## Salmo salar TDX (Peroxiredoxin) [B5XCW3]

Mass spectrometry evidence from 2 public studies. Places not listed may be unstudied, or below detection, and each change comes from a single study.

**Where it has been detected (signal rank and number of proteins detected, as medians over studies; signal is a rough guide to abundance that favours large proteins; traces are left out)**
• pituitary gland | #86 of 9400 (1 study)
• telencephalon | #220 of 9700 (1 study)
• medulla oblongata | #220 of 9100 (1 study)
• optic tectum | #350 of 9400 (1 study)
• cerebellum | #390 of 9300 (1 study)
• skin mucus | #300 of 860 (1 study)